Title: clpV (Protein ClpV1), Pseudomonas putida

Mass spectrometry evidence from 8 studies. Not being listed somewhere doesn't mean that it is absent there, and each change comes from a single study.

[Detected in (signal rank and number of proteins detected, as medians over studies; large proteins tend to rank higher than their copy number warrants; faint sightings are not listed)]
- cultured cells — #970 of 2100 (8 studies, middle half 710 to 1100)

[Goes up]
- engineered Pseudomonas putida KT2440 strain grown in M9 minimal medium; p-coumarate added to D-alanine and L-malate vs D-alanine and L-malate alone: 2.2x (n=3)
- Pseudomonas putida KT2440 cells in early exponential growth; 30 mM NaF vs no NaF in PP_3125 deletion: 1.8x (n=3)
- Pseudomonas putida KT2440 cells in early exponential growth; 0.2 mM NaF vs no NaF in crcB deletion: 2.4x (n=3)

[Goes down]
- engineered Pseudomonas putida KT2440 strain grown in M9 minimal medium; L-malate added to D-alanine vs D-alanine alone: 1.9x (n=3)
- Pseudomonas putida KT2440 CRISPRi strains engineered for isoprenol production; CRISPRi PP_0368+PP_0751+PP_0813 vs control strain: 2x (n=3)
- Pseudomonas putida KT2440 CRISPRi strains engineered for isoprenol production; CRISPRi PP_0368+PP_0812+PP_0814 vs control strain: 1.6x (n=3)
- Pseudomonas putida KT2440 CRISPRi strains engineered for isoprenol production; CRISPRi PP_0812+PP_0813+PP_0814 vs control strain: 1.7x (n=3)
- Pseudomonas putida KT2440 CRISPRi strains engineered for isoprenol production; CRISPRi PP_0812+PP_0813+PP_4189 vs control strain: 1.6x (n=3); this study has 2 more such comparisons